Title: Itgbl1 (Integrin beta-like protein 1), Mus musculus

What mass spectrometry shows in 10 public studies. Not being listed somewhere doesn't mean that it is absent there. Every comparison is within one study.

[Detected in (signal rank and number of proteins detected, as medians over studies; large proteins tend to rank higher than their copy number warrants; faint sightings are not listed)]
nucleus pulposus  #1100 of 4300 (1 study)
cerebrospinal fluid  #1100 of 1900 (3 studies, 870 to 1300)
thoracic aorta  #3300 of 7900 (1 study)

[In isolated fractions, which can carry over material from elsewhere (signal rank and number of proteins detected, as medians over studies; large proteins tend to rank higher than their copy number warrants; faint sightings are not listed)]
9091 pancreatic cancer cells, culture medium  #460 of 2700 (1 study)

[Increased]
trametinib plus nintedanib (3 days) vs untreated [secreted proteins in concentrated culture supernatant of mouse 9091 pancreatic cancer cells]: 3.4× (n=3)
trametinib plus nintedanib (7 days) vs untreated [secreted proteins in concentrated culture supernatant of mouse 9091 pancreatic cancer cells]: 2.6× (n=3)
smooth muscle Srf knockout vs Cre-negative control [whole aorta of Srf-floxed mice treated with tamoxifen]: 1.5× (n=6)
microgravity vs artificial 1 g, both during spaceflight [femoral diaphysis of C57BL/6J mice flown on the International Space Station]: 3.3× (n=5)
32 °C vs 37 °C, both in 350 mOsm/l medium [quiescent primary lung fibroblasts from mice, grown to confluence in culture]: 3.6× (n=2)

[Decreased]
adenine-induced chronic kidney disease vs control diet, both vehicle-treated [tibial cortical bone of adult male C57BL/6JCrl mice with bone marrow removed]: 2.3× (n=5)